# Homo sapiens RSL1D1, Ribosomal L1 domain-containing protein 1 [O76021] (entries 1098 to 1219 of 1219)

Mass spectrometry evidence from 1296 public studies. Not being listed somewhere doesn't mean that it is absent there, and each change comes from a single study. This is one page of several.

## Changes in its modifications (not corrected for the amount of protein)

S396 phosphorylation (O76021): human pancreatic ductal adenocarcinoma cells; copanlisib plus subasumstat (24 h) vs vehicle control (24 h): 2.5x lower (n=3)
S396 phosphorylation (O76021): human pluripotent stem cells differentiating into cerebral organoids; 4 days vs 0 min of differentiation: 2x lower (n=4)
S396 phosphorylation (O76021): human pluripotent stem cells differentiating into cerebral organoids; 8 days vs 0 min of differentiation: 2.6x lower (n=4)
S396 phosphorylation (O76021): human SW-480 colorectal adenocarcinoma cells; LB-100 (4 µM, 12 h) vs untreated: 2.9x higher (n=4)
S396 phosphorylation (O76021): human SW837 colorectal cancer cells; MRTX1257 (72 h) vs DMSO: 1.6x higher (n=4)
S400 phosphorylation (O76021): human BL-2 Burkitt lymphoma cells; 30 min anti-IgM stimulation vs unstimulated, both with DMSO solvent: 1.9x lower (n=2)
S400 phosphorylation (O76021): human PANC-1 pancreatic carcinoma cells; vvDD-IL2 vaccinia virus infection vs mock: 1.3x lower (n=4)
S400 phosphorylation (O76021): human pancreatic ductal adenocarcinoma cells; copanlisib plus subasumstat (24 h) vs vehicle control (24 h): 1.5x lower (n=3)
S400 phosphorylation (O76021): human SW-480 colorectal adenocarcinoma cells; LB-100 (4 µM, 12 h) vs untreated: 2.4x higher (n=4)
S421 phosphorylation (O76021): human BL-2 Burkitt lymphoma cells; 30 min anti-IgM stimulation vs unstimulated, both with DMSO solvent: 2.7x lower (n=2)
S427 phosphorylation (O76021): human 5637 bladder cancer cells; hypoxia and glucose deprivation vs normoxia and glucose-replete: 2.7x lower (n=3)
S427 phosphorylation (O76021): human BL-2 Burkitt lymphoma cells; 30 min anti-IgM stimulation vs unstimulated, both with DMSO solvent: 1.8x lower (n=2)
S427 phosphorylation (O76021): human D425 medulloblastoma cells; bFGF (50 ng/ml, 5 min) vs PBS, both with DMSO pretreatment: 1.5x lower (n=3)
S427 phosphorylation (O76021): human D425 medulloblastoma cells; bFGF (50 ng/ml, 5 min) vs PBS, both with C7 pretreatment: 1.6x lower (n=2)
S427 phosphorylation (O76021): FACS-sorted erythroid cells from in vitro differentiation of human CD34+ hematopoietic stem and progenitor cells; orthochromatic stage vs polychromatophilic stage: 5.4x lower (n=4)
S427 phosphorylation (O76021): human NCI-H358 lung cancer cells; MRTX1257 (24 h) vs DMSO: 3.7x lower (n=4)
S427 phosphorylation (O76021): human HCT116 cells; Salmonella infection (30 min) vs uninfected: 2.3x lower (n=3)
S427 phosphorylation (O76021): human foreskin fibroblast HFF-1 cells; monkeypox virus infection (24 h) vs mock: 2x lower (n=5)
S427 phosphorylation (O76021): human MIA PaCa-2 pancreatic cancer cells; MRTX1257 (24 h) vs DMSO: 3.8x lower (n=4)
S427 phosphorylation (O76021): human PANC-1 pancreatic carcinoma cells; vvDD-IL2 vaccinia virus infection vs mock: 1.7x lower (n=4)
S427 phosphorylation (O76021): human pancreatic ductal adenocarcinoma cells; copanlisib (24 h) vs vehicle control (24 h): 3.1x lower (n=3)
S427 phosphorylation (O76021): human pancreatic ductal adenocarcinoma cells; copanlisib plus subasumstat (24 h) vs vehicle control (24 h): 2.9x lower (n=3)
S427 phosphorylation (O76021): human retinal pigment epithelial cells; USP7 inhibitor (2 h) vs untreated: 1.9x lower (n=3)
S427 phosphorylation (O76021): human retinal pigment epithelial cells; USP7 inhibitor (4 h) vs untreated: 2.3x lower (n=2)
S427 phosphorylation (O76021): human retinal pigment epithelial cells; okadaic acid vs untreated: 2.3x lower (n=3)
S427 phosphorylation (O76021): human RPE1 epithelial cells; DYRK1B-SFB overexpression (doxycycline, 36 h) vs DYRK1B control line: 6.1x lower (n=2)
S427 phosphorylation (O76021): human RPE-1 retinal pigment epithelial cells; DYRK1A(WT)-SFB overexpression vs parental: 2.2x lower (n=4)
S427 phosphorylation (O76021): human RPE-1 retinal pigment epithelial cells; kinase-dead DYRK1A(K188R)-SFB vs wild-type DYRK1A-SFB overexpression: 3.1x higher (n=4)
S427 phosphorylation (O76021): human skin-derived mast cells cultured from skin; SCF (8 min) vs untreated: 6.4x lower (n=3)
S427 phosphorylation (O76021): human pluripotent stem cells differentiating into cerebral organoids; 4 days vs 0 min of differentiation: 1.9x lower (n=4)
S427 phosphorylation (O76021): human pluripotent stem cells differentiating into cerebral organoids; 8 days vs 0 min of differentiation: 2.5x lower (n=4)
S427 phosphorylation (O76021): human SW837 colorectal cancer cells; MRTX1257 (24 h) vs DMSO: 2x lower (n=4)
S427 phosphorylation (O76021): human SW837 colorectal cancer cells; MRTX1257 (72 h) vs DMSO: 1.6x lower (n=4)
S427 phosphorylation (O76021): human U251 glioblastoma cells; 10 µM ALGERNON (72 h) vs untreated: 1.7x higher (n=4)
S443 phosphorylation (O76021): human BL-2 Burkitt lymphoma cells; 30 min anti-IgM stimulation vs unstimulated, both with DMSO solvent: 1.3x lower (n=2)
S443 phosphorylation (O76021): human OVCAR5 ovarian cancer cells; cisplatin for 24 h vs untreated, V5 control cells: 2.6x lower (n=4)
S443 phosphorylation (O76021): human OVCAR5 ovarian cancer cells; cisplatin for 24 h vs untreated, V5-CT45 cells: 3x lower (n=4)
S443 phosphorylation (O76021): human retinal pigment epithelial cells; USP7 inhibitor (4 h) vs untreated: 1.6x lower (n=2)
S443 phosphorylation (O76021): human retinal pigment epithelial cells; okadaic acid vs untreated: 1.8x lower (n=3)
S443 phosphorylation (O76021): human pluripotent stem cells differentiating into cerebral organoids; 4 days vs 0 min of differentiation: 2.4x lower (n=4)
S443 phosphorylation (O76021): human pluripotent stem cells differentiating into cerebral organoids; 8 days vs 0 min of differentiation: 2.9x lower (n=4)
S443 phosphorylation (O76021): human SW837 colorectal cancer cells; MRTX1257 (72 h) vs DMSO: 1.4x lower (n=4)
S443 phosphorylation (O76021): human U251 glioblastoma cells; 10 µM L41 (72 h) vs untreated: 2x lower (n=4)
S445 phosphorylation (O76021): human pluripotent stem cells differentiating into cerebral organoids; 4 days vs 0 min of differentiation: 2x lower (n=4)
S445 phosphorylation (O76021): human pluripotent stem cells differentiating into cerebral organoids; 8 days vs 0 min of differentiation: 2.8x lower (n=4)
S474 phosphorylation (O76021): human retinal pigment epithelial cells; USP7 inhibitor (2 h) vs untreated: 2.2x higher (n=3)
S474 phosphorylation (O76021): human retinal pigment epithelial cells; USP7 inhibitor (4 h) vs untreated: 2.7x higher (n=2)
S92 phosphorylation (O76021): human cardiac myocytes (HCM) in culture; 10% serum (10 min) vs untreated: 2.7x lower (n=4)
T106 phosphorylation (O76021): human PANC-1 pancreatic carcinoma cells; vvDD-IL2 vaccinia virus infection vs mock: 1.9x lower (n=4)
T340 phosphorylation (O76021): human BL-2 Burkitt lymphoma cells; 30 min anti-IgM stimulation vs unstimulated, both with DMSO solvent: 3.1x lower (n=2)
T340 phosphorylation (O76021): human NCI-H358 lung cancer cells; MRTX1257 (24 h) vs DMSO: 1.5x lower (n=4)
T340 phosphorylation (O76021): human MIA PaCa-2 pancreatic cancer cells; MRTX1257 (24 h) vs DMSO: 2.1x lower (n=4)
T340 phosphorylation (O76021): human PANC-1 pancreatic carcinoma cells; vvDD-IL2 vaccinia virus infection vs mock: 1.9x lower (n=4)
T340 phosphorylation (O76021): human retinal pigment epithelial cells; USP7 inhibitor (4 h) vs untreated: 1.4x lower (n=2)
T340 phosphorylation (O76021): human retinal pigment epithelial cells; okadaic acid vs untreated: 2x lower (n=3)
T340 phosphorylation (O76021): human pluripotent stem cells differentiating into cerebral organoids; 4 days vs 0 min of differentiation: 1.9x lower (n=4)
T340 phosphorylation (O76021): human pluripotent stem cells differentiating into cerebral organoids; 8 days vs 0 min of differentiation: 2.7x lower (n=4)
T358 phosphorylation (O76021): human RPE-1 retinal pigment epithelial cells; DYRK1A(WT)-SFB overexpression vs parental: 1.9x higher (n=4)
T358 phosphorylation (O76021): human RPE-1 retinal pigment epithelial cells; kinase-dead DYRK1A(K188R)-SFB vs wild-type DYRK1A-SFB overexpression: 1.8x lower (n=4)
T358 phosphorylation (O76021): human U937 cells (control clones); TNF plus Smac mimetic plus IDN-6556 vs TNF plus Smac mimetic (3 h): 53x lower (n=7)
T375 phosphorylation (O76021): human pluripotent stem cells differentiating into cerebral organoids; 4 days vs 0 min of differentiation: 1.7x lower (n=4)
T375 phosphorylation (O76021): human pluripotent stem cells differentiating into cerebral organoids; 8 days vs 0 min of differentiation: 1.5x lower (n=4)
T401 phosphorylation (O76021): human BL-2 Burkitt lymphoma cells; 30 min anti-IgM stimulation vs unstimulated, both with DMSO solvent: 3.4x lower (n=2)
T401 phosphorylation (O76021): human NCI-H358 lung cancer cells; MRTX1257 (24 h) vs DMSO: 2.5x lower (n=4)
T401 phosphorylation (O76021): human MIA PaCa-2 pancreatic cancer cells; MRTX1257 (24 h) vs DMSO: 3.7x lower (n=4)
T401 phosphorylation (O76021): human PANC-1 pancreatic carcinoma cells; vvDD-IL2 vaccinia virus infection vs mock: 1.6x lower (n=4)
T401 phosphorylation (O76021): human RPE-1 retinal pigment epithelial cells; DYRK1A(WT)-SFB overexpression vs parental: 2.1x lower (n=4)
T401 phosphorylation (O76021): human RPE-1 retinal pigment epithelial cells; kinase-dead DYRK1A(K188R)-SFB vs wild-type DYRK1A-SFB overexpression: 2.4x higher (n=4)
T401 phosphorylation (O76021): human pluripotent stem cells differentiating into cerebral organoids; 1 day vs 0 min of differentiation: 1.4x lower (n=4)
T401 phosphorylation (O76021): human pluripotent stem cells differentiating into cerebral organoids; 4 days vs 0 min of differentiation: 2.1x lower (n=4)
T401 phosphorylation (O76021): human pluripotent stem cells differentiating into cerebral organoids; 8 days vs 0 min of differentiation: 2.6x lower (n=4)
T415 phosphorylation (O76021): human A549 cells; HBSS starvation (1 h) vs fed DMEM: 2.7x lower (n=6)
T415 phosphorylation (O76021): human BL-2 Burkitt lymphoma cells; 30 min anti-IgM stimulation vs unstimulated, both with DMSO solvent: 5.9x lower (n=2)
T415 phosphorylation (O76021): human HepG2 cells; 10% serum (10 min) vs untreated: 68x lower (n=4)
T415 phosphorylation (O76021): human HMEC-1 microvascular endothelial cells; calcium ionophore-derived EVs (30 min) vs PBS: 1.8x higher (n=3)
T415 phosphorylation (O76021): human MIA PaCa-2 pancreatic cancer cells; MRTX1257 (24 h) vs DMSO: 2x lower (n=4)
T415 phosphorylation (O76021): human PANC-1 pancreatic carcinoma cells; vvDD-IL2 vaccinia virus infection vs mock: 1.4x lower (n=4)
T415 phosphorylation (O76021): human pancreatic ductal adenocarcinoma cells; copanlisib (24 h) vs vehicle control (24 h): 2.5x lower (n=3)
T415 phosphorylation (O76021): human pancreatic ductal adenocarcinoma cells; copanlisib plus subasumstat (24 h) vs vehicle control (24 h): 2.2x lower (n=3)
T415 phosphorylation (O76021): human RPE1 epithelial cells; DYRK1B-SFB overexpression (doxycycline, 36 h) vs DYRK1B control line: 1.5x higher (n=2)
T415 phosphorylation (O76021): human RPE-1 retinal pigment epithelial cells; kinase-dead DYRK1A(K188R)-SFB vs wild-type DYRK1A-SFB overexpression: 3.2x higher (n=4)
T415 phosphorylation (O76021): human SW-480 colorectal adenocarcinoma cells; LB-100 (4 µM, 12 h) vs untreated: 3.9x higher (n=4)
T415 phosphorylation (O76021): human SW837 colorectal cancer cells; MRTX1257 (24 h) vs DMSO: 1.4x lower (n=4)
T415 phosphorylation (O76021): human SW837 colorectal cancer cells; MRTX1257 (72 h) vs DMSO: 1.9x lower (n=4)
T423 phosphorylation (O76021): human 59M ovarian cancer cells; CT45 siRNA vs control siRNA, untreated: 1.5x higher (n=4)
T423 phosphorylation (O76021): human 59M ovarian cancer cells; CT45 siRNA vs control siRNA, carboplatin: 1.7x higher (n=4)
T423 phosphorylation (O76021): human A549 cells; HBSS starvation (1 h) vs fed DMEM: 1.9x lower (n=6)
T423 phosphorylation (O76021): human BL-2 Burkitt lymphoma cells; 30 min anti-IgM stimulation vs unstimulated, both with DMSO solvent: 1.8x lower (n=2)
T423 phosphorylation (O76021): FACS-sorted erythroid cells from in vitro differentiation of human CD34+ hematopoietic stem and progenitor cells; orthochromatic stage vs polychromatophilic stage: 4.3x lower (n=4)
T423 phosphorylation (O76021): human HCT116 cells; Salmonella infection (30 min) vs uninfected: 2.8x lower (n=3)
T423 phosphorylation (O76021): human HCT116 cells; Salmonella infection (2 h) vs uninfected: 5.8x lower (n=3)
T423 phosphorylation (O76021): human foreskin fibroblast HFF-1 cells; monkeypox virus infection (12 h) vs mock: quantified only in mock 12 h (n=5)
T423 phosphorylation (O76021): human OVCAR5 ovarian cancer cells; cisplatin for 24 h vs untreated, V5 control cells: 2.8x higher (n=4)
T423 phosphorylation (O76021): human OVCAR5 ovarian cancer cells; cisplatin for 24 h vs untreated, V5-CT45 cells: 3.4x higher (n=4)
T423 phosphorylation (O76021): human PANC-1 pancreatic carcinoma cells; vvDD-IL2 vaccinia virus infection vs mock: 1.7x lower (n=4)
T423 phosphorylation (O76021): human pancreatic ductal adenocarcinoma cells; copanlisib (24 h) vs vehicle control (24 h): 2.1x lower (n=3)
T423 phosphorylation (O76021): human pancreatic ductal adenocarcinoma cells; copanlisib plus subasumstat (24 h) vs vehicle control (24 h): 2.1x lower (n=3)
T423 phosphorylation (O76021): human retinal pigment epithelial cells; USP7 inhibitor (2 h) vs untreated: 1.7x lower (n=3)
T423 phosphorylation (O76021): human retinal pigment epithelial cells; USP7 inhibitor (4 h) vs untreated: 2x lower (n=2)
T423 phosphorylation (O76021): human retinal pigment epithelial cells; okadaic acid vs untreated: 2.1x lower (n=3)
T423 phosphorylation (O76021): human pluripotent stem cells differentiating into cerebral organoids; 4 days vs 0 min of differentiation: 1.8x lower (n=4)
T423 phosphorylation (O76021): human pluripotent stem cells differentiating into cerebral organoids; 8 days vs 0 min of differentiation: 2.1x lower (n=4)
T423 phosphorylation (O76021): human U251 glioblastoma cells; 10 µM ALGERNON (72 h) vs untreated: 1.9x higher (n=4)
T454 phosphorylation (O76021): human D425 medulloblastoma cells; bFGF (50 ng/ml, 5 min) vs PBS, both with DMSO pretreatment: 1.3x higher (n=3)
T454 phosphorylation (O76021): human MIA PaCa-2 pancreatic cancer cells; MRTX1257 (24 h) vs DMSO: 2.6x lower (n=4)
T454 phosphorylation (O76021): human PANC-1 pancreatic carcinoma cells; vvDD-IL2 vaccinia virus infection vs mock: 1.9x lower (n=4)
T464 phosphorylation (O76021): human NCI-H358 lung cancer cells; MRTX1257 (24 h) vs DMSO: 1.7x lower (n=4)
T464 phosphorylation (O76021): human MIA PaCa-2 pancreatic cancer cells; MRTX1257 (24 h) vs DMSO: 2.8x lower (n=4)
T464 phosphorylation (O76021): human SW837 colorectal cancer cells; MRTX1257 (72 h) vs DMSO: 3.6x lower (n=4)
T465 phosphorylation (O76021): human 5637 bladder cancer cells; hypoxia and glucose deprivation vs normoxia and glucose-replete: 5.1x lower (n=3)
T465 phosphorylation (O76021): human NCI-H358 lung cancer cells; MRTX1257 (24 h) vs DMSO: 1.6x lower (n=4)
T465 phosphorylation (O76021): human HCT116 cells; Salmonella infection (30 min) vs uninfected: 2.4x lower (n=3)
T465 phosphorylation (O76021): human HCT116 cells; Salmonella infection (2 h) vs uninfected: 2.6x lower (n=3)
T465 phosphorylation (O76021): human MIA PaCa-2 pancreatic cancer cells; MRTX1257 (24 h) vs DMSO: 2.7x lower (n=4)
T465 phosphorylation (O76021): human RPE1 epithelial cells; DYRK1B-SFB overexpression (doxycycline, 36 h) vs DYRK1B control line: 2.5x lower (n=2)
T465 phosphorylation (O76021): human RPE-1 retinal pigment epithelial cells; DYRK1A(WT)-SFB overexpression vs parental: 2.5x lower (n=4)
T465 phosphorylation (O76021): human RPE-1 retinal pigment epithelial cells; kinase-dead DYRK1A(K188R)-SFB vs wild-type DYRK1A-SFB overexpression: 2.7x higher (n=4)
T465 phosphorylation (O76021): human pluripotent stem cells differentiating into cerebral organoids; 4 days vs 0 min of differentiation: 2.2x lower (n=4)
T465 phosphorylation (O76021): human pluripotent stem cells differentiating into cerebral organoids; 8 days vs 0 min of differentiation: 3.1x lower (n=4)
T465 phosphorylation (O76021): human SW-480 colorectal adenocarcinoma cells; LB-100 (4 µM, 12 h) vs untreated: 4.2x higher (n=4)
T465 phosphorylation (O76021): human SW837 colorectal cancer cells; MRTX1257 (24 h) vs DMSO: 2.4x lower (n=4)
T465 phosphorylation (O76021): human SW837 colorectal cancer cells; MRTX1257 (72 h) vs DMSO: 3.7x lower (n=4)